## ENSRNOG00000062895 (Purine rich element binding protein B), Rattus norvegicus

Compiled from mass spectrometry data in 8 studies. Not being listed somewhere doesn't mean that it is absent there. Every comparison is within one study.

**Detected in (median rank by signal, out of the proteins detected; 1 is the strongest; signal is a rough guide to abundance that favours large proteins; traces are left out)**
- R28 cells	#27 of 4200 (1 study)
- bone marrow mesenchymal stromal cells	#250 of 7300 (1 study)
- visual cortex	#210 of 1900 (1 study)
- PC12 cells	#730 of 3900 (1 study)
- cardiomyocyte-neuron co-culture	#1200 of 2500 (1 study)
- kidney	#1900 of 5100 (1 study)
- neurointermediate lobe of pituitary	#2500 of 7000 (1 study)
- liver	#2300 of 3500 (1 study)

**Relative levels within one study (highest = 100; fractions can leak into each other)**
- kidney 100

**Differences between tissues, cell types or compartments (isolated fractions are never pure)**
- lung vs kidney, in Rattus norvegicus: quantified only in kidney (n=4)